# HTT (Huntingtin), Homo sapiens [P42858] (entries 1 to 210 of 632)

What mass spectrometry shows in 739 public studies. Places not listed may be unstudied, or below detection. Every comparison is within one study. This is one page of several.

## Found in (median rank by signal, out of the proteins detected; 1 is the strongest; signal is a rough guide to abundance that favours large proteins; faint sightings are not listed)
- D283 Med cells | no. 300 of 9600 (1 study)
- prefrontal cortex | no. 570 of 8500 (1 study)
- mammary xenograft tumor (Homo sapiens with Mus musculus) | no. 610 of 8100 (1 study)
- lymphoblastoid cells | no. 410 of 3600 (2 studies, 150 to 670)
- GSC456 glioblastoma stem cells | no. 570 of 7000 (1 study)
- NCI-H1568 cells | no. 610 of 7200 (1 study)
- blood platelets | no. 470 of 3700 (2 studies, 320 to 630)
- iPSC-derived neuronal cells | no. 740 of 7600 (1 study)
- iPSC-derived neural cells | no. 780 of 8300 (1 study)
- HCCLM3 cells | no. 660 of 5800 (1 study)
- renal proximal tubular epithelial cells | no. 760 of 7500 (1 study)
- NCI-H929 cells | no. 810 of 8500 (1 study)
- renal proximal tubular epithelial cells (Homo sapiens with BK polyomavirus) | no. 770 of 7500 (1 study)
- Panc 10.05 cells | no. 660 of 5500 (1 study)
- UPMM2 cells | no. 500 of 3000 (1 study)
- THP-1 macrophages (Homo sapiens with Vaccinia virus) | no. 840 of 7200 (1 study)
- cardiac organoids | no. 800 of 6600 (1 study)
- MEL202 R625G-DEG cells | no. 880 of 7900 (1 study)
- kidney tubular epithelial cells | no. 990 of 9200 (1 study)
- ovarian clear cell carcinoma cells | no. 820 of 6100 (1 study)
- UPMD2 cells | no. 600 of 3200 (1 study)
- MCF7 and T47D cells | no. 930 of 7400 (1 study)
- JJN-3 cells | no. 1000 of 8400 (1 study)
- kidney cortex | no. 890 of 6200 (1 study)
- OCI-Ly1 cells | no. 1000 of 7900 (1 study)
- CA1 region of hippocampus | no. 840 of 5300 (1 study)
- kidney tubulointerstitium | no. 960 of 6800 (1 study)
- MDA-MB-231-LM2 cells | no. 880 of 5600 (1 study)
- hepatic progenitor cells | no. 700 of 3400 (1 study)
- premotor cortex | no. 740 of 3700 (1 study)
- cervical squamous cell carcinoma cells | no. 970 of 6300 (1 study)
- perirhinal cortex | no. 860 of 4900 (1 study)
- entorhinal cortex | no. 860 of 4800 (1 study)
- NB1 cells | no. 1100 of 8300 (2 studies, 860 to 1400)
- SK-BR-3 cells | no. 930 of 5600 (1 study)
- Ewing sarcoma cells | no. 1100 of 7300 (1 study)
- MRC-5 cells (Homo sapiens with Simian adenovirus Y25 with Severe acute respiratory syndrome coronavirus 2) | no. 990 of 5900 (1 study)
- KBM-7 cells | no. 1100 of 7500 (1 study)
- LM2 cells | no. 1100 of 7400 (1 study)
- A-498 cells | no. 1100 of 7400 (1 study)
- nasal mucosa | no. 880 of 4000 (1 study)
- T24 cells | no. 1200 of 7700 (2 studies, 700 to 1800)
- lung tumor | no. 1100 of 5900 (2 studies, 840 to 1300)
- LS180 cells | no. 1500 of 11000 (1 study)
- T2 cells | no. 980 of 4700 (1 study)
- DU145 cells | no. 1100 of 6200 (2 studies, 660 to 1600)
- RC-K8 cells | no. 1300 of 7800 (1 study)
- blood | no. 860 of 3400 (1 study)
- peripheral blood mononuclear cells | no. 1100 of 6100 (4 studies, 570 to 3500)
- BT-20 cells | no. 1300 of 8100 (1 study)
- intestinal epithelial cell monolayers | no. 1100 of 5500 (1 study)
- Huh7 cells (Homo sapiens with MERS coronavirus) | no. 1200 of 6900 (1 study)
- NALM-6 cells | no. 1300 of 8100 (1 study)
- K029A cells | no. 1200 of 6600 (1 study)
- MRC-5 cells | no. 1200 of 5900 (1 study)
- iPSC-derived retinal pigment epithelium | no. 1300 of 7600 (1 study)
- SaOS-2 cells | no. 1300 of 7000 (1 study)
- urothelial cells | no. 1400 of 7500 (1 study)
- pleura | no. 1200 of 5500 (1 study)
- urothelial cells (Homo sapiens with BK polyomavirus) | no. 1400 of 7500 (1 study)
- blood neutrophils | no. 1100 of 4300 (5 studies, 590 to 2400)
- cultured cancer cells | no. 1500 of 8300 (1 study)
- lentoid bodies | no. 1500 of 8700 (1 study)
- MO3.13 cells | no. 930 of 3200 (1 study)
- platelets | no. 980 of 3300 (6 studies, 670 to 2000)
- embryoid bodies | no. 1500 of 7200 (1 study)
- hepatocyte-like cells | no. 990 of 3300 (1 study)
- iPSC-derived microglia | no. 1400 of 6700 (2 studies, 600 to 2200)
- hippocampus | no. 1100 of 4200 (3 studies, 490 to 2600)
- Ewing sarcoma xenograft tumors (Homo sapiens with Mus musculus) | no. 1300 of 5600 (1 study)
- Hep3B2.1-7 cells | no. 1400 of 6600 (1 study)
- cultured breast cell line | no. 1500 of 6900 (1 study)
- enteroids | no. 1400 of 6300 (1 study)
- iPSC-derived midbrain progenitor cells | no. 1500 of 6700 (1 study)
- SNU-423 cells | no. 1500 of 6600 (1 study)
- monocyte-derived macrophages | no. 1400 of 5700 (5 studies, 920 to 3200)
- UPMM3 cells | no. 1000 of 3200 (1 study)
- cerebral cortex | no. 1400 of 5500 (5 studies, 1300 to 2000)
- Ishikawa cells | no. 1500 of 6800 (1 study)
- foreskin fibroblasts | no. 1600 of 7200 (1 study)
- LX-2 cells | no. 1600 of 7300 (2 studies, 380 to 2900)
- organotypic epidermis | no. 1600 of 6700 (1 study)
- testis | no. 1500 of 5700 (1 study)
- pancreatic tumor | no. 1800 of 8200 (2 studies)
- hTERT RPE-1 cells | no. 1800 of 7800 (2 studies, 890 to 2600)
- temporal cortex | no. 1400 of 4800 (2 studies, 1300 to 1500)
- macrophages | no. 1200 of 3600 (2 studies, 720 to 1700)
- Huh7 cells | no. 1800 of 7900 (6 studies, 960 to 4300)
- induced neurons | no. 1800 of 7600 (3 studies, 1400 to 1900)
- Huh7 cells (Homo sapiens with SARS coronavirus) | no. 1700 of 6500 (1 study)
- mammary epithelial and breast cancer cell lines | no. 1400 of 4300 (1 study)
- SK-OV-3 cells | no. 1300 of 3900 (2 studies, 1200 to 1500)
- A673 cells | no. 1600 of 5900 (2 studies, 1500 to 1700)
- colon organoids | no. 1200 of 3300 (3 studies, 510 to 3200)
- TT cells | no. 1900 of 8100 (1 study)
- BT-474 cells | no. 1700 of 6100 (3 studies, 440 to 2000)
- U1 cells (Homo sapiens with Human immunodeficiency virus 1) | no. 1700 of 6400 (1 study)
- T47D cells | no. 1700 of 5900 (3 studies, 420 to 3200)
- CD34+ hematopoietic stem/progenitor cells | no. 1800 of 7000 (1 study)
- LGG275 astrocytoma cells | no. 1600 of 5300 (1 study)
- glioma stem cells | no. 1800 of 7000 (3 studies, 1700 to 2000)
- A549 cells (Homo sapiens with Simian adenovirus Y25 with Severe acute respiratory syndrome coronavirus 2) | no. 1800 of 6400 (1 study)
- SK-MEL-28 cells | no. 2300 of 11000 (1 study)
- HT-29 cells | no. 2100 of 9100 (3 studies, 1900 to 4200)
- trophectoderm-like cells | no. 2000 of 8600 (1 study)
- placenta barrier model | no. 1800 of 7000 (1 study)
- Mast97 cells | no. 2100 of 8700 (1 study)
- mesangial cells | no. 1800 of 6800 (1 study)
- intrahepatic cholangiocarcinoma cell lines | no. 1200 of 2700 (1 study)
- hESC-derived organoids | no. 1900 of 7200 (1 study)
- GP2d cells | no. 1800 of 6200 (1 study)
- Huh7 cells (Homo sapiens with Severe acute respiratory syndrome coronavirus 2) | no. 2000 of 7600 (1 study)
- GAMG cells | no. 1900 of 7000 (2 studies, 1800 to 2000)
- retinal pigment epithelium | no. 1900 of 7100 (1 study)
- MDA-MB-231 cells | no. 1800 of 6400 (15 studies, middle half 1600 to 2600)
- synovial membrane | no. 1900 of 7000 (1 study)
- U937 cells | no. 1800 of 5800 (5 studies, 410 to 2100)
- SKM-1 cells | no. 1800 of 6000 (1 study)
- TEX cells | no. 1900 of 6800 (1 study)
- bone marrow mesenchymal stem cells | no. 2000 of 7100 (1 study)
- liver sinusoidal endothelial cells | no. 2000 of 6800 (1 study)
- LNCaP AI cells | no. 2000 of 6700 (1 study)
- SD-1 cells | no. 1800 of 5700 (1 study)
- MDA-MB-468 cells | no. 2000 of 6700 (3 studies, 630 to 2900)
- SH-SY5Y cells | no. 2100 of 7500 (12 studies, middle half 1900 to 3300)
- RKO cells | no. 2000 of 7000 (5 studies, 1100 to 3000)
- medulloblastoma | no. 2100 of 7700 (2 studies, 1900 to 2400)
- tumor | no. 1900 of 6200 (1 study)
- SNU-C5 cells (Homo sapiens with Escherichia coli) | no. 2300 of 9100 (1 study)
- HFFF-TERT fibroblasts (Homo sapiens with Human betaherpesvirus 5) | no. 2100 of 7000 (2 studies, 2000 to 2200)
- MAST109 cells | no. 2300 of 8700 (1 study)
- urothelial tumoroids | no. 1500 of 3800 (1 study)
- iPSC-derived astrocytes (Homo sapiens with JC polyomavirus) | no. 2200 of 7600 (1 study)
- OCI-AML5 cells | no. 1900 of 5900 (1 study)
- AML cells | no. 1900 of 5800 (4 studies, 1400 to 2400)
- low-grade serous ovarian cancer cells | no. 1400 of 3400 (1 study)
- HFFF2 cells (Homo sapiens with Human betaherpesvirus 5) | no. 2100 of 6800 (1 study)
- Mono-Mac-6 cells | no. 1900 of 6000 (1 study)
- osteosarcoma cells | no. 2100 of 7100 (1 study)
- Ramos cells | no. 1900 of 5500 (4 studies, 1400 to 2700)
- 293T cells | no. 2200 of 7600 (1 study)
- 293T cells (Homo sapiens with Severe acute respiratory syndrome coronavirus 2) | no. 2200 of 7600 (1 study)
- VCaP cells | no. 2100 of 7100 (1 study)
- KCNR cells | no. 2400 of 8700 (1 study)
- NT2-D1 cells | no. 1800 of 4800 (1 study)
- skeletal muscle fibers | no. 1400 of 3200 (1 study)
- cortical organoids | no. 1800 of 4900 (3 studies, 660 to 2800)
- osteoblasts | no. 2200 of 7100 (1 study)
- midbrain organoids | no. 2000 of 6300 (1 study)
- SNU-C5 cells | no. 2300 of 8000 (1 study)
- A549 cells (Homo sapiens with Influenza A virus) | no. 2400 of 8600 (3 studies, 1500 to 2500)
- ARPE-19 cells | no. 2100 of 6600 (2 studies, 1300 to 2900)
- fibroblasts (Homo sapiens with human cytomegalovirus) | no. 2100 of 6600 (1 study)
- cerebellum | no. 1600 of 3700 (5 studies, 940 to 2600)
- pancreatic neuroendocrine neoplasm | no. 2200 of 7000 (1 study)
- JeKo-1 cells | no. 2000 of 5500 (1 study)
- cultured adipocytes | no. 2000 of 6000 (1 study)
- A2780 cells | no. 2300 of 7600 (2 studies, 1300 to 3300)
- embryonic stem cells | no. 2200 of 7200 (5 studies, 1100 to 4400)
- MIA PaCa-2 cells | no. 2100 of 6500 (6 studies, 1100 to 3900)
- SCC13 cells | no. 1700 of 4400 (1 study)
- medulloblastoma tumor | no. 2400 of 8300 (1 study)
- MM6 cells | no. 2100 of 5900 (1 study)
- 1321N1 cells | no. 2800 of 11000 (1 study)
- induced pluripotent stem cells | no. 2400 of 7700 (14 studies, middle half 1500 to 3000)
- MCF-7 cells | no. 2200 of 6700 (16 studies, middle half 1200 to 3100)
- MNT-1 cells | no. 2100 of 5800 (2 studies, 1700 to 2400)
- MCF10A cells | no. 2300 of 7300 (4 studies, 790 to 3400)
- hippocampal graft (Homo sapiens with Mus musculus) | no. 2400 of 7600 (1 study)
- OVCAR-8 cells | no. 2200 of 6300 (2 studies, 1500 to 2900)
- monocyte-derived dendritic cells | no. 1300 of 2100 (1 study)
- MOLT-4 cells | no. 2100 of 5600 (2 studies, 2000 to 2100)
- AsPC-1 cells | no. 2000 of 5300 (2 studies, 1600 to 2400)
- granulosa cells | no. 2000 of 5200 (2 studies, 1300 to 2700)
- skin-derived mast cells | no. 1800 of 4100 (1 study)
- Purkinje cells | no. 1600 of 3400 (1 study)
- KG-1a cells | no. 2100 of 6000 (1 study)
- A549 cells (Homo sapiens with Influenza B virus) | no. 2000 of 5300 (1 study)
- giant cell tumor of bone cells | no. 2400 of 7000 (1 study)
- monocyte-derived mature dendritic cells (Homo sapiens with Human alphaherpesvirus 1) | no. 1800 of 3900 (1 study)
- pancreatic cancer cells | no. 2400 of 7000 (2 studies, 2000 to 2700)
- DLD-1 cells | no. 2500 of 7800 (4 studies, 1800 to 3700)
- HFFF-TERT fibroblasts (Homo sapiens with human cytomegalovirus) | no. 2100 of 5800 (1 study)
- ovarian tumor | no. 2500 of 7300 (3 studies, 1500 to 2900)
- iPS cells | no. 1800 of 3800 (4 studies, 1600 to 2000)
- SCaBER cells | no. 2100 of 5400 (1 study)
- THP-1 macrophages | no. 2100 of 5200 (6 studies, 770 to 3600)
- MKL-1 cells (Homo sapiens with Merkel cell polyomavirus) | no. 1800 of 3900 (1 study)
- HepG2 cells | no. 2400 of 7200 (15 studies, middle half 1900 to 3200)
- liver metastasis | no. 2400 of 7000 (1 study)
- A549-hACE2 cells (Homo sapiens with Severe acute respiratory syndrome coronavirus 2) | no. 2400 of 6700 (1 study)
- A549-hACE2 cells | no. 2400 of 6700 (1 study)
- OPM-2 cells | no. 2600 of 8100 (1 study)
- LNCaP cells | no. 2300 of 6100 (4 studies, 760 to 3600)
- SKOV3-IP1 cells | no. 2300 of 6300 (1 study)
- dermal microvascular endothelial cells | no. 2400 of 6700 (2 studies, 1500 to 3300)
- brain | no. 2100 of 5100 (3 studies, 1300 to 2400)
- naive T cells | no. 2200 of 5400 (1 study)
- EOL-1 cells | no. 2300 of 5900 (1 study)
- HMy2.C1R cells | no. 2600 of 7700 (1 study)
- iPSC-derived macrophages | no. 2000 of 4500 (4 studies, 1100 to 2400)
- MOLM-13 cells | no. 2600 of 7600 (2 studies, 2000 to 3200)
- HEK293T cells | no. 2200 of 5700 (31 studies, middle half 1600 to 2700)
- skull bone marrow | no. 2000 of 4300 (1 study)
- metastatic pancreatic ductal adenocarcinoma tumor | no. 2500 of 7000 (1 study)
- spleen | no. 1700 of 3200 (1 study)
- LS1034 cells | no. 2600 of 7900 (1 study)
- mesenchymal stem cells | no. 2500 of 6900 (2 studies, 2100 to 2800)
- memory T cells | no. 2200 of 5500 (1 study)
- high-grade glioma | no. 2000 of 4600 (1 study)